BT_1533 Putative ABC transporter permease component in Bacteroides thetaiotaomicron [Q8A7J1]

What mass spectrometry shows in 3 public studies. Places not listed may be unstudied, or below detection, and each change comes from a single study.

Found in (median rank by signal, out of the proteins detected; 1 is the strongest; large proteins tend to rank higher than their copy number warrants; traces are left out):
cultured cells — rank 1100 of 2200 (1 study)

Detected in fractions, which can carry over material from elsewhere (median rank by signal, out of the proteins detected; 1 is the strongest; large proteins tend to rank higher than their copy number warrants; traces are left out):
cultured cells, membranes — rank 840 of 3200 (1 study)

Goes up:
egg-white protein vs glucose as sole carbon source, in Bacteroides thetaiotaomicron VPI-5482 cultures in minimal medium: quantified only in Egg white (n=3)
mucin vs glucose as sole carbon source, in Bacteroides thetaiotaomicron VPI-5482 cultures in minimal medium: quantified only in Mucin (n=3)
soy protein vs glucose as sole carbon source, in Bacteroides thetaiotaomicron VPI-5482 cultures in minimal medium: quantified only in Soy protein (n=3)
yeast protein vs glucose as sole carbon source, in Bacteroides thetaiotaomicron VPI-5482 cultures in minimal medium: quantified only in Yeast protein (n=3)
BT1221 (G6PDH) deletion vs wild type, in whole cells of Bacteroides thetaiotaomicron VPI-5482: 1.7x (n=6)
rokA (glucokinase) deletion vs wild type, in whole cells of Bacteroides thetaiotaomicron VPI-5482: 2.3x (n=5)
rokA deletion in ppGpp0 background vs ppGpp0 alone, in whole cells of Bacteroides thetaiotaomicron VPI-5482: 1.8x (n=6)